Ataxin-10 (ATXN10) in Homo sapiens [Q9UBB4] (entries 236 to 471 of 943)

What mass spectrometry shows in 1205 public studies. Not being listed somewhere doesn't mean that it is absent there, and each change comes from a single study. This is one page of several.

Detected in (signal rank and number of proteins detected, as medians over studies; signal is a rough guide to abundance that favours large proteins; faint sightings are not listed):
trophectoderm stem cells; #900 of 3000 (1 study)
THP-1 cells; #1100 of 4400 (19 studies, middle half 900 to 1400)
iPSC-derived neural stem cells (Homo sapiens with Dengue virus); #640 of 1500 (1 study)
LPS141 cells; #1400 of 6600 (1 study)
fibroblasts (Homo sapiens with Murine respirovirus); #1400 of 7300 (1 study)
SUM159PT cells; #1200 of 5600 (5 studies, 940 to 2600)
C1R cells; #790 of 2200 (1 study)
THP-1 cells (Homo sapiens with Semliki Forest virus); #1200 of 4900 (1 study)
T24 cells; #1100 of 4400 (4 studies, 1000 to 1300)
glioblastoma stem cells; #910 of 2900 (2 studies, 460 to 1300)
A431/CCKBR cells; #1000 of 3500 (1 study)
dental pulp stem cells; #1100 of 4400 (1 study)
intestinal epithelial cell monolayers; #1200 of 5500 (1 study)
K029A cells; #1400 of 6600 (1 study)
HaCaT cells; #1400 of 7100 (4 studies, 1100 to 2400)
LN-229 cells; #910 of 2900 (1 study)
retinal pigment epithelium; #1400 of 7100 (1 study)
SW480 cells; #1400 of 6500 (9 studies, middle half 1000 to 2200)
naive pluripotent stem cells; #1100 of 4300 (1 study)
glioblastoma cells; #1400 of 6400 (5 studies, 530 to 2200)
SW620 cells; #1200 of 5000 (6 studies, 930 to 1700)
H460 cells; #1400 of 6500 (1 study)
cultured cancer cells; #1600 of 8300 (1 study)
HPNE cells; #1200 of 4900 (1 study)
tumor pericytes; #1300 of 5600 (1 study)
SeAx cells; #1000 of 3500 (1 study)
brain endothelial cells; #1600 of 8500 (1 study)
RCC4 cells; #1400 of 6300 (1 study)
1321N1 cells; #1800 of 11000 (1 study)
OSU-CLL cells; #500 of 840 (1 study)
brainstem; #1100 of 4000 (1 study)
imBMEP-A cells; #1000 of 3500 (1 study)
PNT1A cells; #1300 of 5300 (1 study)
A549 cells; #1400 of 6300 (26 studies, middle half 1200 to 1700)
MM.1S cells; #1300 of 5600 (8 studies, middle half 1100 to 1400)
Calu-3 cells; #1500 of 7400 (2 studies, 680 to 2400)
LP-1 cells; #1600 of 8100 (1 study)
N/TERT keratinocytes; #1200 of 4700 (1 study)
HCT116 cells; #1300 of 5300 (33 studies, middle half 1100 to 1600)
Ishikawa cells; #1300 of 5400 (2 studies, 940 to 1600)
iPSC-derived endothelial cells; #1400 of 6700 (1 study)
THP-1 macrophages; #1200 of 4800 (8 studies, middle half 1100 to 1700)
Purkinje cells; #1000 of 3400 (1 study)
Ramos cells; #1200 of 4500 (5 studies, 710 to 2600)
cortical plate; #900 of 2600 (1 study)
HT-1080 cells; #1300 of 5000 (5 studies, 700 to 1800)
NCI-H1650 cells; #1000 of 3300 (1 study)
CD34+ bone marrow cells; #1100 of 4100 (1 study)
HFFF-TERT fibroblasts; #1500 of 6900 (2 studies, 780 to 2200)
BT-474 cells; #1400 of 5800 (4 studies, 1000 to 1600)
AML cells; #1400 of 5800 (4 studies, 340 to 2000)
H4 cells; #1300 of 5100 (1 study)
frontal lobe; #980 of 3000 (1 study)
pluripotent stem cells; #1400 of 5600 (1 study)
HepG2 cells; #1400 of 6000 (20 studies, middle half 1100 to 1900)
CaOV3 cells; #1300 of 5000 (1 study)
pancreatic cancer cell lines; #1100 of 3500 (1 study)
CD4+ T cells; #1600 of 7700 (3 studies, 970 to 3200)
cytotrophoblast progenitor cells; #980 of 2900 (1 study)
HEK293T cells (Homo sapiens with Severe acute respiratory syndrome coronavirus 2); #1300 of 5200 (1 study)
SKOV3-IP1 cells; #1500 of 6300 (1 study)
H441 cells; #1600 of 7700 (2 studies, 1500 to 1700)
colon cancer cells; #1400 of 6100 (1 study)
SW1710 cells; #930 of 2500 (1 study)
ACH-3P cells; #940 of 2600 (1 study)
KURAMOCHI cells; #1300 of 5100 (1 study)
H4 neuroglioma cells; #1100 of 3500 (1 study)
QH cells; #1100 of 3500 (1 study)
skin fibroblasts; #1200 of 4100 (7 studies, 1100 to 2800)
U-87 MG cells; #1600 of 7400 (3 studies, 1500 to 1800)
C-28/I2 cells; #1200 of 3800 (1 study)
HepAD38 cells; #1200 of 4400 (1 study)
OVCAR-8 cells; #1500 of 6000 (3 studies, 1100 to 1700)
NCI-H1975 cells; #1400 of 5500 (2 studies, 1200 to 1500)
osteosarcoma cells; #1600 of 7100 (1 study)
MDA-MB-231 cells; #1300 of 4600 (34 studies, middle half 960 to 1700)
bone marrow stromal stem cells; #1100 of 3700 (1 study)
H1299 cells; #1600 of 7300 (3 studies, 1400 to 2100)
MKL-1 cells (Homo sapiens with Merkel cell polyomavirus); #1200 of 3900 (1 study)
MNT-1 cells; #1400 of 5800 (2 studies, 770 to 2100)
U2OS cells; #1400 of 5200 (18 studies, middle half 1000 to 1700)
myotubes; #1100 of 3500 (2 studies, 840 to 1400)
OMM2.5 cells; #1100 of 3400 (1 study)
differentiated neural progenitor cells; #1500 of 5900 (1 study)
lung microvascular endothelial cells; #1300 of 4600 (1 study)
Merkel cell carcinoma xenograft tumor (Homo sapiens with Mus musculus); #2000 of 11000 (1 study)
prostate cancer organoids; #1600 of 7100 (1 study)
fibroblasts (Homo sapiens with human cytomegalovirus); #1500 of 6600 (1 study)
Caco-2 cells; #1400 of 5200 (5 studies, 690 to 2500)
LS180 cells; #2000 of 11000 (1 study)
pancreatic duct-like organoids; #1400 of 5200 (2 studies, 1300 to 1400)
SK-MEL-239 cells; #1300 of 4700 (1 study)
temporal cortex; #1300 of 4800 (2 studies, 620 to 2100)
prostate tumor xenograft; #750 of 1500 (1 study)
SCaBER cells; #1400 of 5400 (1 study)
bone marrow mesenchymal stem cells; #1400 of 5500 (2 studies, 1200 to 1700)
22Rv1 cells; #1400 of 5100 (8 studies, middle half 1300 to 1500)
myoblasts; #1000 of 2700 (2 studies, 760 to 1200)
WM-266-4 cells; #970 of 2500 (1 study)
thymus; #1100 of 3100 (1 study)
Panc 10.05 cells; #1400 of 5500 (1 study)
Flp-In T-REx 293 cells; #1800 of 8300 (1 study)
AGS cells; #1400 of 5300 (3 studies, 1300 to 2300)
HFFF2 cells; #1600 of 6700 (1 study)
Huh7 cells; #1700 of 7200 (11 studies, middle half 1500 to 2000)
cultured adipocytes; #1500 of 6000 (1 study)
HMEC-1 cells; #1100 of 3300 (1 study)
cervical squamous cell carcinoma cells; #1600 of 6300 (1 study)
U937 cells; #1500 of 5400 (6 studies, 570 to 1900)
SU-DIPGXIII cells; #1000 of 2600 (1 study)
premotor cortex; #1200 of 3700 (1 study)
iPSC-derived cardiomyocyte differentiation culture; #1300 of 4400 (1 study)
iPSC-derived podocytes; #1200 of 3400 (1 study)
iPSC-derived retinal pigment epithelium; #1700 of 7600 (1 study)
TT cells; #1800 of 8100 (1 study)
endothelial cells; #1300 of 4300 (1 study)
CD4+CCR6+ T cells; #1400 of 5000 (1 study)
Hs 766T cells; #990 of 2400 (2 studies, 940 to 1000)
SCC13 cells; #1300 of 4400 (1 study)
brain; #1400 of 5100 (3 studies, 760 to 2200)
2102Ep cells; #1200 of 3200 (1 study)
skin-derived mast cells; #1300 of 4100 (1 study)
HPAC cells; #1000 of 2400 (3 studies, 800 to 1100)
BT-549 cells; #1600 of 5900 (4 studies, 1000 to 1800)
heart left ventricle; #1700 of 6800 (2 studies, 1600 to 1800)
ARPE-19 cells; #1700 of 6600 (2 studies, 1400 to 1900)
peripheral blood leukocytes; #1300 of 4100 (1 study)
hepatic progenitor cells; #1200 of 3400 (1 study)
AsPC-1 cells; #1300 of 4000 (3 studies, 1200 to 1600)
lung endothelial cells; #1900 of 8500 (1 study)
pericytes (Homo sapiens with Human immunodeficiency virus 1 with Severe acute respiratory syndrome coronavirus 2); #1700 of 6500 (1 study)
MCF10A cells; #1600 of 5600 (9 studies, middle half 1100 to 1800)
C-33 A cells; #780 of 1400 (1 study)
MUTZ-3 cells; #1400 of 4200 (1 study)
cardiac organoids; #1500 of 5200 (2 studies, 1400 to 1700)
SK-MEL-2 cells; #1700 of 6600 (1 study)
kidney endothelial cells; #1900 of 8500 (1 study)
Hs68 cells; #720 of 1200 (1 study)
NB4 cells; #1500 of 4900 (2 studies, 900 to 2100)
HUVEC; #1700 of 6300 (6 studies, 1200 to 2200)
SiHa cells (Homo sapiens with Human papillomavirus type 16); #1300 of 3900 (1 study)
T47D cells; #1400 of 4300 (8 studies, middle half 1200 to 1700)
cerebellum; #1300 of 3700 (5 studies, 910 to 2200)
GAMG cells; #1800 of 7000 (2 studies, 1400 to 2100)
Patu-T cells; #1100 of 2800 (1 study)
THP-1 cells (Homo sapiens with Mycobacterium marinum); #1200 of 3100 (1 study)
entorhinal cortex; #1500 of 4800 (1 study)
LNCaP-abl cells; #930 of 1900 (1 study)
RT-112 cells; #1100 of 2600 (2 studies, 840 to 1300)
UMRC-2 cells; #1100 of 2400 (1 study)
KMS-34 cells; #1500 of 4700 (1 study)
NCI-H838 cells; #1200 of 3100 (1 study)
HaCaT cells (Homo sapiens with Human alphaherpesvirus 1); #1600 of 5800 (1 study)
Huh7 cells (Homo sapiens with Severe acute respiratory syndrome coronavirus 2); #1700 of 5900 (2 studies, 1500 to 1800)
mammary epithelial and breast cancer cell lines; #1400 of 4300 (1 study)
Caco-2 cells (Homo sapiens with Severe acute respiratory syndrome coronavirus 2); #1600 of 5100 (4 studies, 1300 to 2300)
IMR-32 cells; #1200 of 3200 (1 study)
granulosa cells; #1400 of 4000 (4 studies, 990 to 1800)
stem cell-derived islets; #1500 of 4700 (1 study)
AML blasts; #1700 of 5800 (2 studies, 1400 to 1900)
PANC-1 and stellate cell co-culture; #990 of 2000 (1 study)
cardiac endothelial cells; #2000 of 8400 (1 study)
HT-29 cells; #1900 of 7500 (5 studies, 1500 to 2700)
endothelial colony forming cells; #2000 of 8300 (1 study)
skeletal muscle myotubes; #1300 of 3400 (2 studies, 860 to 1700)
blood outgrowth endothelial cells; #2000 of 8300 (1 study)
enteroids; #1800 of 6300 (1 study)
pancreas; #1600 of 5400 (4 studies, 880 to 3000)
OVCAR-3 cells; #2100 of 8700 (2 studies, 1300 to 2900)
SU.86.86 cells; #2000 of 7900 (1 study)
kidney organoids; #1400 of 3800 (2 studies, 720 to 2100)
JJN-3 cells; #2100 of 8400 (1 study)
melanoma; #1900 of 7400 (2 studies, 860 to 3000)
olfactory bulb; #1200 of 3000 (2 studies, 910 to 1600)
honeycomb cyst airway; #1300 of 3500 (1 study)
triple-negative breast cancer cells; #1100 of 2300 (1 study)
fibroblasts; #1900 of 6800 (5 studies, 1500 to 2300)
MIA PaCa-2 cells; #1700 of 5600 (10 studies, middle half 1300 to 2200)
prefrontal cortex; #2100 of 8500 (1 study)
143B cells; #1500 of 4500 (1 study)
A375R cells; #1700 of 5600 (1 study)
pericytes (Homo sapiens with Severe acute respiratory syndrome coronavirus 2); #1800 of 6500 (1 study)
myoblasts (Homo sapiens with Zika virus); #1300 of 3300 (1 study)
SK-MEL-147 cells; #2000 of 8000 (1 study)
peripheral blood leukemia cells; #1700 of 5600 (3 studies, 1600 to 1800)
liver endothelial cells; #2100 of 8400 (1 study)
DKFZ-BT66 cells; #1700 of 5700 (1 study)
gastric cancer cell lines; #2000 of 7500 (1 study)
Huh7 cells (Homo sapiens with SARS coronavirus); #1800 of 6500 (1 study)
A375 cells; #1700 of 5800 (15 studies, middle half 1400 to 2000)
ventricular zone; #1200 of 2600 (1 study)
MCF-7 cells; #1800 of 6400 (21 studies, middle half 1600 to 2100)
CD8+ CAR-T cells; #1800 of 6400 (1 study)
HPDE cells; #1200 of 2500 (1 study)
CD4+ CAR-T cells; #1700 of 5100 (1 study)
lung tumor; #1700 of 5700 (4 studies, 1600 to 2500)
pancreatic β-like cell spheroids; #1100 of 2400 (1 study)
SW48 cells; #1400 of 3400 (1 study)
NCI-H929 cells; #2100 of 8500 (1 study)
coronary artery smooth muscle cells; #1400 of 3600 (2 studies)
giant cell tumor of bone cells; #2000 of 7000 (1 study)
MAST109 cells; #2200 of 8700 (1 study)
bladder cancer cell lines; #1600 of 4900 (1 study)
CHME3 cells; #1400 of 3800 (1 study)
LN-18 cells; #1100 of 2300 (1 study)
bone marrow leukemic blasts; #1100 of 2200 (1 study)
HPAF-II cells; #1200 of 2700 (3 studies, 980 to 1500)
brain microvascular endothelial cells; #1700 of 4900 (5 studies, 960 to 2000)
SK-OV-3 cells; #1600 of 4400 (4 studies, 760 to 2000)
HCC1937 cells; #1500 of 4100 (1 study)
Panc-1 cells; #1700 of 5300 (7 studies, 1100 to 2000)
CFPAC-1 cells; #1100 of 2200 (2 studies, 1100 to 1200)
articular chondrocytes; #2000 of 7200 (1 study)
SaOS-2 cells; #1800 of 5400 (2 studies, 1700 to 1800)
lung; #1800 of 5800 (5 studies, 1400 to 3600)
substantia nigra; #1700 of 5000 (2 studies, 1300 to 2100)
Mast97 cells; #2200 of 8700 (1 study)
iPSC-derived astrocytes; #2000 of 6800 (4 studies, 1800 to 3100)
WPMY-1 cells; #1300 of 3100 (1 study)
colorectal cancer organoids; #1900 of 6300 (2 studies, 1600 to 2200)
MRC-5 cells; #1700 of 4700 (2 studies, 1000 to 2300)
HFF-1 cells; #1700 of 4700 (4 studies, 990 to 2100)
UPMM3 cells; #1400 of 3200 (1 study)
kidney tubulointerstitium; #2000 of 6800 (1 study)
low-grade serous ovarian carcinoma cell lines; #1800 of 5500 (1 study)
A549 cells (Homo sapiens with Influenza A virus); #2100 of 7100 (4 studies, 1800 to 3600)
BT40 cells; #1700 of 4600 (1 study)
urothelial tumor cells; #1500 of 3700 (1 study)
synovial membrane; #2000 of 7000 (1 study)
EBC-1 cells; #2100 of 7100 (1 study)
urothelial tumoroids; #1500 of 3800 (1 study)
osteoblasts; #2100 of 7100 (1 study)
pericytes; #2000 of 6500 (1 study)
prostate cancer cells; #2300 of 8400 (2 studies, 1000 to 3500)
astrocytes; #1600 of 4000 (3 studies, 920 to 2700)
dermal lymphatic endothelial cells; #1700 of 4600 (1 study)